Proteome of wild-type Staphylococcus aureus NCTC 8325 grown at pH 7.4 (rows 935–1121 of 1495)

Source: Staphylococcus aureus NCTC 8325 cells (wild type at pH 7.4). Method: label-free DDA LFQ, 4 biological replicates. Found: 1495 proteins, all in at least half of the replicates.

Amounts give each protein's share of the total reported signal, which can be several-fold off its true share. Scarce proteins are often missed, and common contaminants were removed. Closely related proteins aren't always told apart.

| gene name | protein | abundance (ppm) | detected in |
| --- | --- | --- | --- |
| SAOUHSC_01652 | Penicillin-binding protein 3 | 110 | 4/4 |
| SAOUHSC_00652 | Iron compound ABC transporter, ATP-binding protein | 110 | 4/4 |
| rsfS | Ribosomal silencing factor RsfS | 110 | 4/4 |
| SAOUHSC_00811 | N-acetyltransferase domain-containing protein | 110 | 4/4 |
| SAOUHSC_00417 | Hydrolase_4 domain-containing protein | 110 | 4/4 |
| SAOUHSC_01259 | HTH cro/C1-type domain-containing protein | 100 | 4/4 |
| SAOUHSC_02226 | Conserved hypothetical phage protein | 100 | 4/4 |
| lexA | LexA repressor | 100 | 4/4 |
| thiI | Probable tRNA sulfurtransferase | 100 | 4/4 |
| SAOUHSC_01244 | YlxR domain-containing protein | 100 | 4/4 |
| dnaB | Replicative helicase loading/DNA remodeling protein DnaB | 100 | 4/4 |
| SAOUHSC_01480 | TPR_REGION domain-containing protein | 100 | 4/4 |
| SAOUHSC_02779 | DUF1413 domain-containing protein | 100 | 3/4 |
| SAOUHSC_00129 | UDP-N-acetylglucosamine 2-epimerase | 100 | 4/4 |
| SAOUHSC_01254 | HTH gntR-type domain-containing protein | 100 | 4/4 |
| SAOUHSC_00997 | Uncharacterized protein SAOUHSC_00997 | 100 | 4/4 |
| SAOUHSC_01362 | Tautomerase | 100 | 3/4 |
| SAOUHSC_01069 | SCP-like extracellular protein | 100 | 4/4 |
| rsmG | Ribosomal RNA small subunit methyltransferase G | 100 | 4/4 |
| rbfA | Ribosome-binding factor A | 100 | 4/4 |
| SAOUHSC_02074 | Phi PVL orf 39-like protein | 100 | 4/4 |
| SAOUHSC_01675 | Iron transporter | 100 | 4/4 |
| SAOUHSC_01454 | 53EXOc domain-containing protein | 100 | 4/4 |
| SAOUHSC_01988 | Putative tRNA (cytidine(34)-2-O)-methyltransferase | 100 | 4/4 |
| SAOUHSC_01649 | Rhomboid family protein | 100 | 4/4 |
| SAOUHSC_02355 | UPF0340 protein SAOUHSC_02355 | 100 | 3/4 |
| SAOUHSC_01264 | Uncharacterized protein | 100 | 4/4 |
| SAOUHSC_02631 | HTH tetR-type domain-containing protein | 100 | 4/4 |
| SAOUHSC_00736 | Putative lipid kinase SAOUHSC_00736 | 99 | 4/4 |
| truB | tRNA pseudouridine synthase B | 99 | 4/4 |
| SAOUHSC_01047 | Spermidine/putrescine ABC transporter, permease protein, putative | 99 | 3/4 |
| SAOUHSC_01239 | Zinc metalloprotease | 99 | 4/4 |
| SAOUHSC_00864 | DUF86 domain-containing protein | 98 | 4/4 |
| SAOUHSC_02100 | DUF2154 domain-containing protein | 98 | 4/4 |
| thrB | Homoserine kinase | 98 | 4/4 |
| SAOUHSC_00579 | Phosphomevalonate kinase | 98 | 4/4 |
| nfo | Probable endonuclease 4 | 98 | 4/4 |
| purN | Phosphoribosylglycinamide formyltransferase | 98 | 4/4 |
| tarJ' | Ribulose-5-phosphate reductase 2 | 97 | 4/4 |
| queA | S-adenosylmethionine:tRNA ribosyltransferase-isomerase | 97 | 4/4 |
| SAOUHSC_02409 | Arginase | 97 | 4/4 |
| hutI | Imidazolonepropionase | 97 | 4/4 |
| msrR | Regulatory protein MsrR | 96 | 4/4 |
| SAOUHSC_00604 | FMN-dependent NADPH-azoreductase | 96 | 4/4 |
| SAOUHSC_02151 | Phenol-soluble modulin export ABC transporter permease subunit PmtD | 95 | 4/4 |
| SAOUHSC_00554 | SIS domain protein | 94 | 4/4 |
| SAOUHSC_00755 | Bacillithiol system redox-active protein YtxJ | 94 | 4/4 |
| fni | Isopentenyl-diphosphate delta-isomerase | 94 | 4/4 |
| mnhC1 | Na(+)/H(+) antiporter subunit C1 | 94 | 4/4 |
| dapB | 4-hydroxy-tetrahydrodipicolinate reductase | 94 | 4/4 |
| SAOUHSC_02519 | N-acetyltransferase domain-containing protein | 94 | 4/4 |
| SAOUHSC_00049 | AAA_12 domain-containing protein | 94 | 4/4 |
| SAOUHSC_01310 | Cardiolipin synthase | 93 | 4/4 |
| SAOUHSC_02568 | bPH_3 domain-containing protein | 93 | 4/4 |
| SAOUHSC_00342 | Chromosome partioning protein, ParB family, putative | 93 | 4/4 |
| SAOUHSC_01622 | Alkaline shock protein 23 | 93 | 4/4 |
| SAOUHSC_01830 | GP-PDE domain-containing protein | 93 | 4/4 |
| SAOUHSC_01504 | Ferredoxin, putative | 92 | 4/4 |
| SAOUHSC_00705 | Cys-tRNA(Pro)/Cys-tRNA(Cys) deacylase | 92 | 4/4 |
| rlmH | Ribosomal RNA large subunit methyltransferase H | 92 | 4/4 |
| SAOUHSC_02298 | RNA polymerase sigma factor | 91 | 4/4 |
| SAOUHSC_02029 | Phi ETA orf 56-like protein | 91 | 4/4 |
| SAOUHSC_00711 | HlyC/CorC family transporter | 91 | 4/4 |
| SAOUHSC_02636 | Transcriptional regulator, MarR family | 91 | 4/4 |
| SAOUHSC_02057 | dUTP diphosphatase | 90 | 4/4 |
| SAOUHSC_00144 | Acyl-CoA synthetase | 90 | 4/4 |
| SAOUHSC_00655 | DhaK domain-containing protein | 89 | 4/4 |
| SAOUHSC_01679 | Threonylcarbamoyladenosine tRNA methylthiotransferase MtaB | 89 | 4/4 |
| SAOUHSC_00455 | PSP1 C-terminal domain-containing protein | 89 | 4/4 |
| SAOUHSC_01835 | HAD family hydrolase | 89 | 4/4 |
| SAOUHSC_00946 | RCK C-terminal domain-containing protein | 88 | 4/4 |
| SAOUHSC_00731 | ABC transporter domain protein | 88 | 4/4 |
| gatC | Aspartyl/glutamyl-tRNA(Asn/Gln) amidotransferase subunit C | 88 | 4/4 |
| SAOUHSC_01890 | NAD_binding_9 domain-containing protein | 88 | 4/4 |
| tarD | Glycerol-3-phosphate cytidylyltransferase | 88 | 4/4 |
| sdcS | Sodium-dependent dicarboxylate transporter SdcS | 87 | 3/4 |
| SAOUHSC_02947 | Sulfite reductase (NADPH) flavoprotein alpha-component, putative | 87 | 4/4 |
| SAOUHSC_01895 | LYZ2 domain-containing protein | 87 | 4/4 |
| isdI | Heme oxygenase (staphylobilin-producing) 2 | 87 | 4/4 |
| SAOUHSC_00182 | Isoprenylcysteine carboxyl methyltransferase family protein | 87 | 4/4 |
| SAOUHSC_00217 | Alcohol dehydrogenase | 86 | 4/4 |
| SAOUHSC_01828 | GAF domain protein | 86 | 4/4 |
| SAOUHSC_00294 | Na+/proline symporter | 86 | 4/4 |
| SAOUHSC_01412 | VWFA domain-containing protein | 86 | 4/4 |
| SAOUHSC_02733 | Membrane protein, putative | 86 | 4/4 |
| SAOUHSC_01874 | Rhodanese domain-containing protein | 86 | 4/4 |
| SAOUHSC_02467 | Alpha-acetolactate decarboxylase | 85 | 3/4 |
| uvrC | UvrABC system protein C | 85 | 4/4 |
| SAOUHSC_00950 | Esterase family protein | 85 | 4/4 |
| queH | Epoxyqueuosine reductase QueH | 85 | 4/4 |
| SAOUHSC_01724 | TPR_REGION domain-containing protein | 84 | 4/4 |
| trmD | tRNA (guanine-N(1)-)-methyltransferase | 84 | 4/4 |
| tarF | Teichoic acid glycerol-phosphate transferase | 84 | 4/4 |
| SAOUHSC_00314 | HTH marR-type domain-containing protein | 84 | 4/4 |
| SAOUHSC_02747 | DUF1801 domain-containing protein | 84 | 4/4 |
| SAOUHSC_01365 | Uncharacterized protein | 84 | 4/4 |
| rsmI | Ribosomal RNA small subunit methyltransferase I | 83 | 4/4 |
| SAOUHSC_02267 | Fructokinase, putative | 83 | 4/4 |
| SAOUHSC_02888 | PTS_EIIC domain-containing protein | 83 | 4/4 |
| SAOUHSC_00606 | HD domain-containing protein | 82 | 4/4 |
| SAOUHSC_01698 | CRM domain-containing protein | 82 | 4/4 |
| SAOUHSC_01606 | Peptidase T, putative | 82 | 4/4 |
| SAOUHSC_00732 | Amino acid ABC transporter, permease protein, putative | 81 | 4/4 |
| SAOUHSC_02660 | Magnesium transporter CorA family protein | 81 | 4/4 |
| fmtA | Teichoic acid D-alanine hydrolase | 81 | 4/4 |
| ruvA | Holliday junction branch migration complex subunit RuvA | 81 | 4/4 |
| SAOUHSC_00454 | DNA polymerase III subunit delta | 81 | 4/4 |
| SAOUHSC_01137 | Noncanonical pyrimidine nucleotidase, YjjG family | 81 | 4/4 |
| SAOUHSC_00462 | Uncharacterized protein | 81 | 4/4 |
| SAOUHSC_00802 | Carboxylesterase, putative | 80 | 4/4 |
| SAOUHSC_00661 | Abhydrolase_3 domain-containing protein | 80 | 4/4 |
| sbcC | Nuclease SbcCD subunit C | 80 | 4/4 |
| rpoY | DNA-directed RNA polymerase subunit epsilon | 80 | 4/4 |
| SAOUHSC_01103 | Succinate dehydrogenase cytochrome b-558 subunit, putative | 80 | 3/4 |
| sbcD | Nuclease SbcCD subunit D | 80 | 4/4 |
| SAOUHSC_01980 | DNA-binding response regulator, putative | 79 | 4/4 |
| mprF | Phosphatidylglycerol lysyltransferase | 79 | 4/4 |
| sarV | HTH-type transcriptional regulator SarV | 79 | 3/4 |
| mfd | Transcription-repair-coupling factor | 79 | 4/4 |
| ftsY | Signal recognition particle receptor FtsY | 79 | 4/4 |
| SAOUHSC_02241 | Uncharacterized leukocidin-like protein 1 | 79 | 3/4 |
| SAOUHSC_00214 | Phosphoenolpyruvate-dependent sugar phosphotransferase system, EIIA 2, putative | 79 | 4/4 |
| ilvA | L-threonine dehydratase biosynthetic IlvA | 79 | 4/4 |
| SAOUHSC_02861 | Methylated-DNA--protein-cysteine methyltransferase | 79 | 4/4 |
| SAOUHSC_02069 | Phi PV83 orf 20-like protein | 79 | 4/4 |
| SAOUHSC_01601 | Alpha-amylase | 79 | 4/4 |
| SAOUHSC_02129 | Staphostatin_A domain-containing protein | 78 | 3/4 |
| SAOUHSC_01258 | DUF3388 domain-containing protein | 78 | 4/4 |
| SAOUHSC_02006 | Metal-dependent hydrolase | 78 | 4/4 |
| SAOUHSC_02876 | Aminotransferase | 77 | 4/4 |
| SAOUHSC_00363 | Uncharacterized protein | 77 | 4/4 |
| nreC | Oxygen regulatory protein NreC | 77 | 4/4 |
| SAOUHSC_00333 | ABC transporter, ATP-binding protein, putative | 76 | 4/4 |
| SAOUHSC_02280 | t(6)A37 threonylcarbamoyladenosine biosynthesis protein TsaE | 76 | 4/4 |
| crtQ | 4,4'-diaponeurosporenoate glycosyltransferase | 75 | 4/4 |
| SAOUHSC_01098 | DNA polymerase beta | 75 | 4/4 |
| SAOUHSC_00958 | Serine protease HtrA-like | 75 | 4/4 |
| SAOUHSC_01872 | NAD(P)/FAD-dependent oxidoreductase | 74 | 4/4 |
| mutL | DNA mismatch repair protein MutL | 74 | 4/4 |
| purF | Amidophosphoribosyltransferase | 74 | 4/4 |
| SAOUHSC_02846 | Acyl-CoA thioesterase | 73 | 4/4 |
| SAOUHSC_02935 | HTH-type transcriptional regulator | 73 | 4/4 |
| addB | ATP-dependent helicase/deoxyribonuclease subunit B | 73 | 4/4 |
| ybeY | Endoribonuclease YbeY | 73 | 4/4 |
| SAOUHSC_01096 | Cell division protein ZapA | 73 | 4/4 |
| SAOUHSC_02754 | ABC transporter, ATP-binding protein, putative | 72 | 3/4 |
| SAOUHSC_02828 | VOC domain-containing protein | 72 | 4/4 |
| SAOUHSC_01919 | DUF4352 domain-containing protein | 72 | 4/4 |
| SAOUHSC_02370 | N-acetyltransferase domain-containing protein | 71 | 4/4 |
| SAOUHSC_02009 | ABC transporter domain-containing protein | 71 | 4/4 |
| SAOUHSC_00763 | YigZ family protein | 71 | 4/4 |
| nreB | Oxygen sensor histidine kinase NreB | 71 | 4/4 |
| SAOUHSC_02103 | UPF0421 protein SAOUHSC_02103 | 70 | 4/4 |
| hutH | Histidine ammonia-lyase | 70 | 4/4 |
| SAOUHSC_00211 | IU_nuc_hydro domain-containing protein | 69 | 4/4 |
| SAOUHSC_00945 | Magnesium transporter MgtE | 69 | 4/4 |
| SAOUHSC_00308 | Lipoate--protein ligase | 69 | 4/4 |
| SAOUHSC_00376 | Phage protein | 69 | 4/4 |
| SAOUHSC_00319 | Bac_luciferase domain-containing protein | 68 | 4/4 |
| fapR | Transcription factor FapR | 68 | 4/4 |
| SAOUHSC_02723 | Glycerate kinase, putative | 68 | 4/4 |
| leuD | 3-isopropylmalate dehydratase small subunit | 68 | 4/4 |
| SAOUHSC_02667 | Cation:dicarboxylase symporter family transporter | 68 | 4/4 |
| SAOUHSC_01803 | AA_permease domain-containing protein | 68 | 2/4 |
| SAOUHSC_01720 | Putative pre-16S rRNA nuclease | 68 | 4/4 |
| SAOUHSC_00435 | Glutamate synthase, large subunit, putative | 67 | 4/4 |
| SAOUHSC_02135 | Prephenate dehydratase | 67 | 3/4 |
| SAOUHSC_00297 | MurR/RpiR family transcriptional regulator | 67 | 4/4 |
| nanE | Putative N-acetylmannosamine-6-phosphate 2-epimerase | 67 | 4/4 |
| SAOUHSC_00195 | Acetoacetyl-CoA thiolase | 66 | 4/4 |
| SAOUHSC_02540 | Molybdopterin converting factor moa, putative | 66 | 4/4 |
| SAOUHSC_01787 | AA_permease domain-containing protein | 66 | 4/4 |
| SAOUHSC_01284 | Aminotransferase class I/II-fold pyridoxal phosphate-dependent enzyme | 66 | 4/4 |
| SAOUHSC_00213 | Uncharacterized protein | 66 | 4/4 |
| aroB | 3-dehydroquinate synthase | 65 | 4/4 |
| recD2 | ATP-dependent RecD-like DNA helicase | 65 | 4/4 |
| SAOUHSC_00468 | RidA family protein | 65 | 4/4 |
| graS | Sensor histidine kinase GraS | 65 | 4/4 |
| SAOUHSC_00480 | Nucleotide pyrophosphohydrolase | 65 | 4/4 |
| SAOUHSC_00441 | N-acetyltransferase domain-containing protein | 65 | 4/4 |
| SAOUHSC_02590 | AA_permease domain-containing protein | 64 | 4/4 |
| pcrA | ATP-dependent DNA helicase PcrA | 64 | 4/4 |
| SAOUHSC_01998 | Hydroxyacid dehydrogenase | 63 | 4/4 |
| ecfA1 | Energy-coupling factor transporter ATP-binding protein EcfA1 | 63 | 4/4 |
| SAOUHSC_01825 | Aminotran_5 domain-containing protein | 63 | 4/4 |
| SAOUHSC_02826 | HTH marR-type domain-containing protein | 63 | 4/4 |
| SAOUHSC_00738 | MFS domain-containing protein | 63 | 4/4 |